## Homo sapiens EPHA7 Ephrin type-A receptor 7

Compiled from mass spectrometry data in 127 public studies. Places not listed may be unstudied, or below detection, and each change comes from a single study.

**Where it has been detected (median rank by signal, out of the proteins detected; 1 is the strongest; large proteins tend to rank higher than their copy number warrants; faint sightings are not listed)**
• intrahepatic cholangiocarcinoma cell lines; #590 of 2700 (1 study)
• urine; #560 of 1500 (9 studies, middle half 410 to 730)
• cerebrospinal fluid; #510 of 1100 (10 studies, middle half 400 to 550)
• COR-L24 cells; #1600 of 8500 (1 study)
• frontal lobe; #1200 of 3000 (1 study)
• Flp-In T-REx 293 cells; #2100 of 8300 (1 study)
• A2780 cells; #2300 of 7600 (2 studies, 1800 to 2800)
• cancer cell lines; #2400 of 7300 (1 study)
• amniotic fluid; #1200 of 1800 (1 study)
• A673 cells; #2500 of 6300 (1 study)
• lentoid bodies; #3000 of 8700 (1 study)
• THP-1 cells; #2500 of 6100 (4 studies, 1100 to 2900)
• PANC-1 cells; #3000 of 8600 (1 study)
• renal proximal tubular epithelial cells (Homo sapiens with BK polyomavirus); #3000 of 7500 (1 study)
• renal proximal tubular epithelial cells; #3000 of 7500 (1 study)
• Flp-In 293 cells; #3100 of 7700 (1 study)
• embryoid bodies; #3100 of 7200 (1 study)
• iPSC-derived cardiomyocytes; #3400 of 8500 (2 studies, 2800 to 4100)
• HEK293 cells; #3500 of 7100 (18 studies, middle half 2300 to 4600)
• HEK293T cells; #3600 of 7300 (10 studies, middle half 3100 to 4200)
• TT cells; #3900 of 8100 (1 study)
• cerebral organoids; #3800 of 7200 (4 studies, 2900 to 4500)
• cerebral cortex; #3500 of 5600 (1 study)
• T-REx-293 cells; #4400 of 8900 (1 study)
• iPSC-derived neural cells; #4700 of 8300 (1 study)
• proximal tubular epithelial cells; #4200 of 6400 (1 study)
• prostate cancer cells; #5200 of 9600 (1 study)
• cardiac organoids; #4400 of 6600 (1 study)
• MIA PaCa-2 cells; #4300 of 6100 (3 studies, 3500 to 4900)
• osteosarcoma cells; #4700 of 7100 (1 study)
• kidney; #4500 of 6400 (1 study)
• osteoblasts; #4900 of 7100 (1 study)
• prefrontal cortex; #5500 of 8500 (1 study)
• 293T cells; #5200 of 7600 (1 study)
• 293T cells (Homo sapiens with Severe acute respiratory syndrome coronavirus 2); #5300 of 7600 (1 study)
• NCI-H660 cells; #5900 of 9500 (1 study)
• iPSC-derived neuronal cells; #5300 of 7600 (1 study)
• HEK293 Flp-In cells; #5900 of 8400 (1 study)
• induced pluripotent stem cells; #6300 of 9600 (2 studies, 6200 to 6300)
• PC-3 cells; #6300 of 9000 (1 study)

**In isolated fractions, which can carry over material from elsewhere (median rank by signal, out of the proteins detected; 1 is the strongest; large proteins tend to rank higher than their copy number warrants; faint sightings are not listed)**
• HEK293T cells, extracellular vesicles; #270 of 3400 (2 studies, 65 to 470)
• HaCaT cells, cell surface; #190 of 1100 (1 study)
• NCI-H2081 cells, culture medium; #220 of 1400 (1 study)
• T128 cells, cell surface; #320 of 2800 (1 study)
• HEK293T cells, culture medium; #300 of 1600 (1 study)
• NB-19 cells, culture medium; #210 of 750 (1 study)
• HCC4018 cells, culture medium; #300 of 1500 (1 study)
• PANC-1 cells, extracellular vesicles; #550 of 2500 (1 study)
• HEK293T cells, lysosomes; #710 of 2700 (1 study)
• HEK293 cells, culture medium; #740 of 2500 (1 study)

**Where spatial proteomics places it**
• plasma membrane; Flp-In 293 cells, HEK293 cells

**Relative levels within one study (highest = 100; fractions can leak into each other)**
• biliary tract cancer cell lines 100, thyroid cancer cells 89, kidney cancer cell lines 85, soft tissue cancer cell lines 82, down to haematopoietic and lymphoid cancer cell lines 18
• MCF7 cells 100, BT-549 cells 61, HCC70 cells 36, HCC1954 cells 31, down to LCC2 cells 23
• MCF7 cells 100, CAL-51 cells 25, BT-20 cells 24, HCC1419 cells 23, down to T47D cells 18
• embryoid bodies 100, induced pluripotent stem cells 33, foreskin fibroblasts 22
• SEM cells cell surface 100, REH cells cell surface 93
• THP-1 cells 100, U-937 cells 14, EOL-1 cells 9
• BE-13 cells 100, ALL-PO cells 92, HAL-01 cells 51, CCRF-HSB-2 cells 42, down to CCRF-SB cells 5
• COR-L24 cells 100, TT cells 23, KYSE-270 cells 1
• SK-N-AS cells 100, CAL-33 cells 99, HEK293T cells 56, Jurkat cells 30

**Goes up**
• cortical organoids (IDMA medium) vs undifferentiated iPSCs, in 10-week cortical organoids differentiated from human induced pluripotent stem cells vs human induced pluripotent stem cells (UCLiOO017-A-1 line): quantified only in IDMA organoid (n=3)
• 14 days of differentiation (PBS) vs undifferentiated, in human neural stem cells differentiated in culture for 14 days vs human neural stem cells in culture: 2x (n=3)
• embryoid bodies vs iPSCs, in embryoid bodies differentiated from human hi12 iPSCs vs human hi12 induced pluripotent stem cells: 3x (n=3)
• embryoid body differentiation vs undifferentiated stem cells, in embryoid bodies differentiated from human H9 embryonic stem cells vs human H9 embryonic stem cells: 1.7x (n=3)
• chloroquine vs untreated, both DDI2 knockout, in human Hap1 cells: 2.2x (n=2)
• AOX expression in COX6B1 knockout vs COX6B1 knockout, in human HEK293 cells: 1.9x (n=3)
• chronic heat stress 39 °C for 4 days vs 37 °C, wild type, in human HEK293T cells: 1.7x (n=3)
• chronic heat stress 39 °C for 4 days vs 37 °C, Hsp90α knockout, in human HEK293T cells: 1.6x (n=3)
• LYSET knockout vs wild type, in lysosomes purified from human HEK293T cells: 3.2x (n=3)
• day 8 vs day 0 of neuronal differentiation, in H9 human embryonic stem cells differentiating into induced neurons by NGN2 induction: 2.3x (n=2)
• day 10 vs day 0 of neuronal differentiation, in H9 human embryonic stem cells differentiating into induced neurons by NGN2 induction: 3x (n=2)
• pitavastatin (24 h) vs DMSO, in human K029A melanoma cells: 1.3x (n=3)
• pitavastatin (24 h) vs DMSO, in BRAF-inhibitor resistant cells, in human K029A melanoma cells: 1.6x (n=3)
• chronic BRAF-inhibitor resistant vs parental, both DMSO-treated, in human K029A melanoma cells: 5.9x (n=3)
• squamous cell carcinoma vs adenocarcinoma, in early-stage non-small cell lung cancer tumours: 1.8x (n=32)
• large cell neuroendocrine carcinoma vs adenocarcinoma, in early-stage non-small cell lung cancer tumours: 3.8x (n=10)
• co-culture with neural progenitor cells vs spheroids alone, in human MCF-7 breast cancer cells FACS-sorted from 3D spheroids: 1.5x (n=4)
• RMC-7977 (24 h) vs DMSO, in human PANC-1 pancreatic cancer cells: 1.5x (n=3)
• RMC-7977 (168 h) vs DMSO, in human PANC-1 pancreatic cancer cells: 1.9x (n=3)
• day 3 vs day 0 of neuronal induction, 2D culture, in human ReNcell neural stem cells differentiated into neurons: 2.5x (n=2)
• day 8 vs day 0 of neuronal induction, 2D culture, in human ReNcell neural stem cells differentiated into neurons: 2.2x (n=2)
• day 18 vs day 0 of neuronal induction, 2D culture, in human ReNcell neural stem cells differentiated into neurons: 1.6x (n=2)
• day 3 vs day 0 of neuronal induction, 3D culture, in human ReNcell neural stem cells differentiated into neurons: 2.4x (n=2); this study has 2 more such comparisons
• 4 days vs 0 min of differentiation, in human pluripotent stem cells differentiating into cerebral organoids: 2.1x (n=4)
• 8 days vs 0 min of differentiation, in human pluripotent stem cells differentiating into cerebral organoids: 3.5x (n=4)
• TNF plus cycloheximide (4 h) vs before treatment, in culture supernatant of human THP-1 cells: 3.7x (n=4)
• TNF plus cycloheximide (24 h) vs before treatment, in culture supernatant of human THP-1 cells: 2x (n=4)

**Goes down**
• influenza A virus infection (18 h) vs mock, in human A549 cells: quantified only in mock (n=3)
• embryoid body differentiation vs undifferentiated stem cells, in embryoid bodies differentiated from human HS980 embryonic stem cells vs human HS980 embryonic stem cells: 1.4x (n=3)
• FLAG-UPF3A overexpression vs wild type, in human HEK293 cells: quantified only in wild type (n=4)
• BI03058451 (1 µM, 24 h) vs DMSO, in human HEK293 cells: 2.2x (n=3)
• cycloheximide (100 µg/ml, 24 h) vs DMSO, in human HEK293 cells: 2x (n=3)
• CC-885 (1 µM, 24 h) vs DMSO, in human HEK293 cells: 2.1x (n=3)
• COX6B1 knockout vs wild type, in human HEK293 cells: 2x (n=3)
• SDHA knockout vs control, in human HEK293 cells: 2.4x (n=3)
• hypoxia (1% O2, 1 week) vs normoxia (21% O2), in human HEK293 wild-type cells: 4.3x (n=3)
• doxycycline-induced SPG7 E409Q vs uninduced (DMSO), in human HEK cells with inducible His-tagged SPG7: 1.9x (n=5)
• NDUFA8 knockout vs wild type, in human HEK293T cells: 3.3x (n=3)
• NDUFAF1 knockout vs wild type, in human HEK293T cells: 3x (n=3)
• NDUFB10 knockout vs wild type, in human HEK293T cells: 1.7x (n=3)
• induced hepatocytes vs iPSCs, both control, in induced hepatocytes differentiated from human iPSCs in culture vs human induced pluripotent stem cells: quantified only in iPSC control (n=5)
• day 1 vs day 0 of neuronal differentiation, in H9 human embryonic stem cells differentiating into induced neurons by NGN2 induction: 5.1x (n=2)
• day 2 vs day 0 of neuronal differentiation, in H9 human embryonic stem cells differentiating into induced neurons by NGN2 induction: 3.9x (n=2)
• day 4 vs day 0 of neuronal differentiation, in H9 human embryonic stem cells differentiating into induced neurons by NGN2 induction: 1.4x (n=2)
• FAM134C-GFP rescue vs double knockout without rescue, in human H9 embryonic stem cell-derived induced neurons at day 12 of differentiation: 1.6x (n=3)
• day 14 of neuronal induction vs undifferentiated iPSCs, in human iPSC-derived cells carrying doxycycline-inducible NGN2, cultured feeder-free: 1.6x (n=3)
• day 3 of neuronal differentiation vs undifferentiated iPSCs, in human KOLF2.1J iPSCs differentiated into neurons in culture: 2.3x (n=5)
• day 28 of neuronal differentiation vs undifferentiated iPSCs, in human KOLF2.1J iPSCs differentiated into neurons in culture: 2.9x (n=5)
• pitavastatin plus GGPP vs pitavastatin alone, in BRAF-inhibitor resistant cells, in human K029A melanoma cells: 2x (n=3)
• palbociclib (7 days) vs DMSO, in serum-free culture medium of human MDA-MB-231 breast cancer cells: 3.3x (n=3)
• ALKAL2 with lorlatinib vs ALKAL2 alone, 24 h, in human NB1 neuroblastoma cells: 1.4x (n=2)
• compound T (48 h) vs DMSO, in human PC3 cells: 2.6x (n=3)

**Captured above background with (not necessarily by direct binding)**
• Kir2.1 wild-type BioID vs transmembrane control BioID, in BirA*-FLAG bait BioID streptavidin pull-downs from human Flp-In T-REx 293 cells: quantified only in Kir2.1 WT (n=3)
• SLC6A8 wild-type pull-down vs GFP alone, in Strep-Tactin pull-downs from human HEK293 Jump-In cells expressing Strep-HA tagged bait: quantified only in SLC6A8 WT (n=2)
• SLC4A2 pull-down vs GFP alone, in StrepTactin pull-downs from doxycycline-induced human HEK 293 cells overexpressing a Strep-HA-tagged bait: quantified only in SLC4A2 (n=2)
• LYN-miniTurbo pull-down vs GFP-miniTurbo, both DMSO, in streptavidin pull-downs of miniTurbo proximity labelling in human Flp-In T-REx 293 cells: 4.7x (n=3)
• biotinylated glycoproteins vs non-biotinylated background, parental cells, in culture medium of human 293T cells: quantified only in PAR secretome (n=4)
• biotinylated glycoproteins vs non-biotinylated background, TECPR2 mutant cells, in culture medium of human 293T cells: quantified only in MUT secretome (n=4)
• biotinylated glycoproteins vs non-biotinylated background, parental cells, in cell surface of human 293T cells: 62x (n=4)
• biotinylated glycoproteins vs non-biotinylated background, TECPR2 mutant cells, in cell surface of human 293T cells: 170x (n=4)
• PRICKLE2 miniTurboID vs miniTurboID alone, in streptavidin pull-downs of biotinylated proteins from human HEK293 T-REx cells expressing miniTurboID-V5: 5x (n=5)
• PRICKLE3 miniTurboID vs miniTurboID alone, in streptavidin pull-downs of biotinylated proteins from human HEK293 T-REx cells expressing miniTurboID-V5: 7.9x (n=5)

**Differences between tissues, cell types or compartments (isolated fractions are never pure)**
• extracellular vesicles vs input CSF, in Homo sapiens cerebrospinal fluid: 2.6x lower (n=2, technical repeats)
• nuclear fraction vs cytoplasmic fraction, in Homo sapiens HEK293F cells: 2.6x higher (n=4)

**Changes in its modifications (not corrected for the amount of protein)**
• Y597 phosphorylation (Q15375): 8 days vs 0 min of differentiation, in human pluripotent stem cells differentiating into cerebral organoids: 2.8x higher (n=4)
• Y791 phosphorylation (Q15375): 1 day vs 0 min of differentiation, in human pluripotent stem cells differentiating into cerebral organoids: 1.5x higher (n=4)
• Y791 phosphorylation (Q15375): 4 days vs 0 min of differentiation, in human pluripotent stem cells differentiating into cerebral organoids: 3.2x higher (n=4)
• Y791 phosphorylation (Q15375): 8 days vs 0 min of differentiation, in human pluripotent stem cells differentiating into cerebral organoids: 6.6x higher (n=4)